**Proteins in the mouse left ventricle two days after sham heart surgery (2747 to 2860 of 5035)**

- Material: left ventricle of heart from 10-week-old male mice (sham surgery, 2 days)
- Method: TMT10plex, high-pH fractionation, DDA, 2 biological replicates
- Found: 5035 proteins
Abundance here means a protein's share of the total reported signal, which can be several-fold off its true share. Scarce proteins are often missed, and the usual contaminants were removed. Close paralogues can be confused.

{"rank": 2747, "gene": "Atp6v0a1", "protein id": "Q9Z1G4", "description": "V-type proton ATPase 116 kDa subunit a 1", "abundance (ppm)": 55}
{"rank": 2748, "gene": "Cbr3", "protein id": "Q8K354", "description": "Carbonyl reductase [NADPH] 3", "abundance (ppm)": 55}
{"rank": 2749, "gene": "Sod3", "protein id": "O09164", "description": "Extracellular superoxide dismutase [Cu-Zn]", "abundance (ppm)": 55}
{"rank": 2750, "gene": "Alox5", "protein id": "P48999", "description": "Polyunsaturated fatty acid 5-lipoxygenase", "abundance (ppm)": 55}
{"rank": 2751, "gene": "Igbp1", "protein id": "Q61249", "description": "Immunoglobulin-binding protein 1", "abundance (ppm)": 55}
{"rank": 2752, "gene": "Arhgap35", "protein id": "Q91YM2", "description": "Rho GTPase-activating protein 35", "abundance (ppm)": 55}
{"rank": 2753, "gene": "ENSMUSP00000038048.7", "protein id": "ENSMUSP00000038048.7", "description": "leucine-rich alpha-2-glycoprotein 1", "abundance (ppm)": 55}
{"rank": 2754, "gene": "ENSMUSP00000039632.8", "protein id": "ENSMUSP00000039632.8", "description": "oxysterol binding protein-like 11", "abundance (ppm)": 55}
{"rank": 2755, "gene": "ENSMUSP00000048603.4", "protein id": "ENSMUSP00000048603.4", "description": "component of oligomeric golgi complex 6", "abundance (ppm)": 55}
{"rank": 2756, "gene": "Srp14", "protein id": "P16254", "description": "Signal recognition particle 14 kDa protein", "abundance (ppm)": 55}
{"rank": 2757, "gene": "Srsf3", "protein id": "P84104", "description": "Serine/arginine-rich splicing factor 3", "abundance (ppm)": 55}
{"rank": 2758, "gene": "Nudt5", "protein id": "Q9JKX6", "description": "ADP-sugar pyrophosphatase", "abundance (ppm)": 55}
{"rank": 2759, "gene": "Timm17a", "protein id": "Q9Z0V8", "description": "Mitochondrial import inner membrane translocase subunit Tim17-A", "abundance (ppm)": 55}
{"rank": 2760, "gene": "Fcgrt", "protein id": "Q61559", "description": "IgG receptor FcRn large subunit p51", "abundance (ppm)": 55}
{"rank": 2761, "gene": "Mms19", "protein id": "Q9D071", "description": "MMS19 nucleotide excision repair protein homolog", "abundance (ppm)": 55}
{"rank": 2762, "gene": "Tubgcp2", "protein id": "Q921G8", "description": "Gamma-tubulin complex component 2", "abundance (ppm)": 55}
{"rank": 2763, "gene": "Pfdn5", "protein id": "Q9WU28", "description": "Prefoldin subunit 5", "abundance (ppm)": 54}
{"rank": 2764, "gene": "Gng5", "protein id": "Q80SZ7", "description": "Guanine nucleotide-binding protein G(I)/G(S)/G(O) subunit gamma-5", "abundance (ppm)": 54}
{"rank": 2765, "gene": "Fkbp1a", "protein id": "P26883", "description": "Peptidyl-prolyl cis-trans isomerase FKBP1A", "abundance (ppm)": 54}
{"rank": 2766, "gene": "ENSMUSP00000040045.5", "protein id": "ENSMUSP00000040045.5", "description": "RAN binding protein 10", "abundance (ppm)": 54}
{"rank": 2767, "gene": "Qsox2", "protein id": "Q3TMX7", "description": "Sulfhydryl oxidase 2", "abundance (ppm)": 54}
{"rank": 2768, "gene": "Abcb9", "protein id": "Q9JJ59", "description": "ABC-type oligopeptide transporter ABCB9", "abundance (ppm)": 54}
{"rank": 2769, "gene": "Naa30", "protein id": "Q8CES0", "description": "N-alpha-acetyltransferase 30", "abundance (ppm)": 54}
{"rank": 2770, "gene": "Eif3m", "protein id": "Q99JX4", "description": "Eukaryotic translation initiation factor 3 subunit M", "abundance (ppm)": 54}
{"rank": 2771, "gene": "Zc3hav1", "protein id": "Q3UPF5", "description": "Zinc finger CCCH-type antiviral protein 1", "abundance (ppm)": 54}
{"rank": 2772, "gene": "Ube2z", "protein id": "Q3UE37", "description": "Ubiquitin-conjugating enzyme E2 Z", "abundance (ppm)": 54}
{"rank": 2773, "gene": "Gatad2a", "protein id": "Q8CHY6", "description": "Transcriptional repressor p66 alpha", "abundance (ppm)": 54}
{"rank": 2774, "gene": "Ubac1", "protein id": "Q8VDI7", "description": "Ubiquitin-associated domain-containing protein 1", "abundance (ppm)": 54}
{"rank": 2775, "gene": "Ccny", "protein id": "Q8BGU5", "description": "Cyclin-Y", "abundance (ppm)": 54}
{"rank": 2776, "gene": "Rbpms", "protein id": "Q9WVB0", "description": "RNA-binding protein with multiple splicing", "abundance (ppm)": 54}
{"rank": 2777, "gene": "ENSMUSP00000056219.6", "protein id": "ENSMUSP00000056219.6", "description": "nudix (nucleoside diphosphate linked moiety X)", "abundance (ppm)": 54}
{"rank": 2778, "gene": "Phka2", "protein id": "Q8BWJ3", "description": "Phosphorylase b kinase regulatory subunit alpha, liver isoform", "abundance (ppm)": 54}
{"rank": 2779, "gene": "Hpcal1", "protein id": "P62748", "description": "Hippocalcin-like protein 1", "abundance (ppm)": 54}
{"rank": 2780, "gene": "Slc44a1", "protein id": "Q6X893", "description": "Choline transporter-like protein 1", "abundance (ppm)": 54}
{"rank": 2781, "gene": "Smtn", "protein id": "Q921U8", "description": "Smoothelin", "abundance (ppm)": 54}
{"rank": 2782, "gene": "Tbk1", "protein id": "Q9WUN2", "description": "Serine/threonine-protein kinase TBK1", "abundance (ppm)": 54}
{"rank": 2783, "gene": "Rsl1d1", "protein id": "Q8BVY0", "description": "Ribosomal L1 domain-containing protein 1", "abundance (ppm)": 54}
{"rank": 2784, "gene": "Gpc4", "protein id": "P51655", "description": "Glypican-4", "abundance (ppm)": 54}
{"rank": 2785, "gene": "Tf", "protein id": "Q921I1", "description": "Serotransferrin", "abundance (ppm)": 54}
{"rank": 2786, "gene": "ENSMUSP00000038264.7", "protein id": "ENSMUSP00000038264.7", "description": "obscurin, cytoskeletal calmodulin and titin-i", "abundance (ppm)": 54}
{"rank": 2787, "gene": "Itm2b", "protein id": "O89051", "description": "Integral membrane protein 2B", "abundance (ppm)": 54}
{"rank": 2788, "gene": "ENSMUSP00000123851.1", "protein id": "E0CYV9", "description": "Uncharacterized protein C4orf54 homolog", "abundance (ppm)": 54}
{"rank": 2789, "gene": "Man2a1", "protein id": "P27046", "description": "Alpha-mannosidase 2", "abundance (ppm)": 54}
{"rank": 2790, "gene": "Smpd4", "protein id": "Q6ZPR5", "description": "Sphingomyelin phosphodiesterase 4", "abundance (ppm)": 54}
{"rank": 2791, "gene": "Sbk2", "protein id": "P0C5K1", "description": "Serine/threonine-protein kinase SBK2", "abundance (ppm)": 54}
{"rank": 2792, "gene": "Pik3c3", "protein id": "Q6PF93", "description": "Phosphatidylinositol 3-kinase catalytic subunit type 3", "abundance (ppm)": 54}
{"rank": 2793, "gene": "Ndrg1", "protein id": "Q62433", "description": "Protein NDRG1", "abundance (ppm)": 54}
{"rank": 2794, "gene": "Txndc5", "protein id": "Q91W90", "description": "Thioredoxin domain-containing protein 5", "abundance (ppm)": 54}
{"rank": 2795, "gene": "Hnrnpll", "protein id": "Q921F4", "description": "Heterogeneous nuclear ribonucleoprotein L-like", "abundance (ppm)": 54}
{"rank": 2796, "gene": "Slirp", "protein id": "Q9D8T7", "description": "SRA stem-loop-interacting RNA-binding protein, mitochondrial", "abundance (ppm)": 53}
{"rank": 2797, "gene": "Mmrn2", "protein id": "A6H6E2", "description": "Multimerin-2", "abundance (ppm)": 53}
{"rank": 2798, "gene": "Tab1", "protein id": "Q8CF89", "description": "TGF-beta-activated kinase 1 and MAP3K7-binding protein 1", "abundance (ppm)": 53}
{"rank": 2799, "gene": "Ralgapa2", "protein id": "A3KGS3", "description": "Ral GTPase-activating protein subunit alpha-2", "abundance (ppm)": 53}
{"rank": 2800, "gene": "H2-K1", "protein id": "P01901", "description": "H-2 class I histocompatibility antigen, K-B alpha chain", "abundance (ppm)": 53}
{"rank": 2801, "gene": "Rab5b", "protein id": "P61021", "description": "Ras-related protein Rab-5B", "abundance (ppm)": 53}
{"rank": 2802, "gene": "ENSMUSP00000085734.4", "protein id": "ENSMUSP00000085734.4", "description": "serine/arginine-rich protein specific kinase 2", "abundance (ppm)": 53}
{"rank": 2803, "gene": "Rabggtb", "protein id": "P53612", "description": "Geranylgeranyl transferase type-2 subunit beta", "abundance (ppm)": 53}
{"rank": 2804, "gene": "Rpl11", "protein id": "Q9CXW4", "description": "Large ribosomal subunit protein uL5", "abundance (ppm)": 53}
{"rank": 2805, "gene": "ENSMUSP00000079932.7", "protein id": "ENSMUSP00000079932.7", "description": "amyloid beta (A4) precursor protein-binding,", "abundance (ppm)": 53}
{"rank": 2806, "gene": "ENSMUSP00000130636.1", "protein id": "ENSMUSP00000130636.1", "description": "RAN binding protein 9", "abundance (ppm)": 53}
{"rank": 2807, "gene": "ENSMUSP00000032088.8", "protein id": "ENSMUSP00000032088.8", "description": "zinc finger protein 638", "abundance (ppm)": 53}
{"rank": 2808, "gene": "Rexo2", "protein id": "Q9D8S4", "description": "Oligoribonuclease, mitochondrial", "abundance (ppm)": 53}
{"rank": 2809, "gene": "mt-Nd3", "protein id": "P03899", "description": "NADH-ubiquinone oxidoreductase chain 3", "abundance (ppm)": 53}
{"rank": 2810, "gene": "Coro7", "protein id": "Q9D2V7", "description": "Coronin-7", "abundance (ppm)": 53}
{"rank": 2811, "gene": "Mttp", "protein id": "O08601", "description": "Microsomal triglyceride transfer protein large subunit", "abundance (ppm)": 53}
{"rank": 2812, "gene": "Carnmt1", "protein id": "Q80UY1", "description": "Carnosine N-methyltransferase", "abundance (ppm)": 53}
{"rank": 2813, "gene": "Rint1", "protein id": "Q8BZ36", "description": "RAD50-interacting protein 1", "abundance (ppm)": 53}
{"rank": 2814, "gene": "Lifr", "protein id": "P42703", "description": "Leukemia inhibitory factor receptor", "abundance (ppm)": 53}
{"rank": 2815, "gene": "Nfkb2", "protein id": "Q9WTK5", "description": "Nuclear factor NF-kappa-B p100 subunit", "abundance (ppm)": 53}
{"rank": 2816, "gene": "Mboat7", "protein id": "Q8CHK3", "description": "Membrane-bound acylglycerophosphatidylinositol O-acyltransferase MBOAT7", "abundance (ppm)": 53}
{"rank": 2817, "gene": "Rbmxl1", "protein id": "Q91VM5", "description": "RNA binding motif protein, X-linked-like-1", "abundance (ppm)": 53}
{"rank": 2818, "gene": "Cxadr", "protein id": "P97792", "description": "Coxsackievirus and adenovirus receptor homolog", "abundance (ppm)": 53}
{"rank": 2819, "gene": "Mcat", "protein id": "Q8R3F5", "description": "Malonyl-CoA-acyl carrier protein transacylase, mitochondrial", "abundance (ppm)": 53}
{"rank": 2820, "gene": "Herc2", "protein id": "Q4U2R1", "description": "E3 ubiquitin-protein ligase HERC2", "abundance (ppm)": 53}
{"rank": 2821, "gene": "Sparc", "protein id": "P07214", "description": "SPARC", "abundance (ppm)": 52}
{"rank": 2822, "gene": "Mrpl30", "protein id": "Q9D7N6", "description": "Large ribosomal subunit protein uL30m", "abundance (ppm)": 52}
{"rank": 2823, "gene": "Lrrc8c", "protein id": "Q8R502", "description": "Volume-regulated anion channel subunit LRRC8C", "abundance (ppm)": 52}
{"rank": 2824, "gene": "Fxn", "protein id": "O35943", "description": "Frataxin, mitochondrial", "abundance (ppm)": 52}
{"rank": 2825, "gene": "Rab11b", "protein id": "P46638", "description": "Ras-related protein Rab-11B", "abundance (ppm)": 52}
{"rank": 2826, "gene": "ENSMUSP00000061402.4", "protein id": "ENSMUSP00000061402.4", "description": "protein phosphatase 1, regulatory subunit 3D", "abundance (ppm)": 52}
{"rank": 2827, "gene": "Slc25a1", "protein id": "Q8JZU2", "description": "Tricarboxylate transport protein, mitochondrial", "abundance (ppm)": 52}
{"rank": 2828, "gene": "Hmgn5", "protein id": "Q9JL35", "description": "High mobility group nucleosome-binding domain-containing protein 5", "abundance (ppm)": 52}
{"rank": 2829, "gene": "Tubb6", "protein id": "Q922F4", "description": "Tubulin beta-6 chain", "abundance (ppm)": 52}
{"rank": 2830, "gene": "Hnrnpa0", "protein id": "Q9CX86", "description": "Heterogeneous nuclear ribonucleoprotein A0", "abundance (ppm)": 52}
{"rank": 2831, "gene": "Nfix", "protein id": "P70257", "description": "Nuclear factor 1 X-type", "abundance (ppm)": 52}
{"rank": 2832, "gene": "Hmbs", "protein id": "P22907", "description": "Porphobilinogen deaminase", "abundance (ppm)": 52}
{"rank": 2833, "gene": "Ctbp1", "protein id": "O88712", "description": "C-terminal-binding protein 1", "abundance (ppm)": 52}
{"rank": 2834, "gene": "Dnajc25", "protein id": "A2ALW5", "description": "DnaJ homolog subfamily C member 25", "abundance (ppm)": 52}
{"rank": 2835, "gene": "Fam76b", "protein id": "Q80XP8", "description": "Protein FAM76B", "abundance (ppm)": 52}
{"rank": 2836, "gene": "ENSMUSP00000025354.3", "protein id": "ENSMUSP00000025354.3", "description": "protein geranylgeranyltransferase type I, beta", "abundance (ppm)": 52}
{"rank": 2837, "gene": "Ogfod1", "protein id": "Q3U0K8", "description": "Prolyl 3-hydroxylase OGFOD1", "abundance (ppm)": 52}
{"rank": 2838, "gene": "Srsf7", "protein id": "Q8BL97", "description": "Serine/arginine-rich splicing factor 7", "abundance (ppm)": 52}
{"rank": 2839, "gene": "ENSMUSP00000029662.5", "protein id": "ENSMUSP00000029662.5", "description": "alpha-kinase 1", "abundance (ppm)": 52}
{"rank": 2840, "gene": "Fam185a", "protein id": "Q7TPD2", "description": "Protein FAM185A", "abundance (ppm)": 52}
{"rank": 2841, "gene": "Wdr44", "protein id": "Q6NVE8", "description": "WD repeat-containing protein 44", "abundance (ppm)": 51}
{"rank": 2842, "gene": "Vps50", "protein id": "Q8CI71", "description": "Syndetin", "abundance (ppm)": 51}
{"rank": 2843, "gene": "Gpx8", "protein id": "Q9D7B7", "description": "Probable glutathione peroxidase 8", "abundance (ppm)": 51}
{"rank": 2844, "gene": "Ublcp1", "protein id": "Q8BGR9", "description": "Ubiquitin-like domain-containing CTD phosphatase 1", "abundance (ppm)": 51}
{"rank": 2845, "gene": "F12", "protein id": "Q80YC5", "description": "Coagulation factor XII", "abundance (ppm)": 51}
{"rank": 2846, "gene": "Plekhf2", "protein id": "Q91WB4", "description": "Pleckstrin homology domain-containing family F member 2", "abundance (ppm)": 51}
{"rank": 2847, "gene": "Tubb2a", "protein id": "Q7TMM9", "description": "Tubulin beta-2A chain", "abundance (ppm)": 51}
{"rank": 2848, "gene": "Alox12", "protein id": "P39655", "description": "Polyunsaturated fatty acid lipoxygenase ALOX12", "abundance (ppm)": 51}
{"rank": 2849, "gene": "Mthfd2l", "protein id": "D3YZG8", "description": "Bifunctional methylenetetrahydrofolate dehydrogenase/cyclohydrolase 2, mitochondrial", "abundance (ppm)": 51}
{"rank": 2850, "gene": "Prkce", "protein id": "P16054", "description": "Protein kinase C epsilon type", "abundance (ppm)": 51}
{"rank": 2851, "gene": "Cox6a2", "protein id": "P43023", "description": "Cytochrome c oxidase subunit 6A2, mitochondrial", "abundance (ppm)": 51}
{"rank": 2852, "gene": "ENSMUSP00000042746.6", "protein id": "ENSMUSP00000042746.6", "description": "NudC domain containing 1", "abundance (ppm)": 51}
{"rank": 2853, "gene": "Ube2h", "protein id": "P62257", "description": "Ubiquitin-conjugating enzyme E2 H", "abundance (ppm)": 51}
{"rank": 2854, "gene": "Polr2a", "protein id": "P08775", "description": "DNA-directed RNA polymerase II subunit RPB1", "abundance (ppm)": 51}
{"rank": 2855, "gene": "Emc10", "protein id": "Q3TAS6", "description": "ER membrane protein complex subunit 10", "abundance (ppm)": 51}
{"rank": 2856, "gene": "Pgrmc2", "protein id": "Q80UU9", "description": "Membrane-associated progesterone receptor component 2", "abundance (ppm)": 51}
{"rank": 2857, "gene": "Poglut3", "protein id": "G5E897", "description": "Protein O-glucosyltransferase 3", "abundance (ppm)": 51}
{"rank": 2858, "gene": "Slc25a40", "protein id": "Q8BGP6", "description": "Mitochondrial glutathione transporter SLC25A40", "abundance (ppm)": 51}
{"rank": 2859, "gene": "Tecrl", "protein id": "Q8BFZ1", "description": "Trans-2,3-enoyl-CoA reductase-like", "abundance (ppm)": 50}
{"rank": 2860, "gene": "Parp14", "protein id": "Q2EMV9", "description": "Protein mono-ADP-ribosyltransferase PARP14", "abundance (ppm)": 50}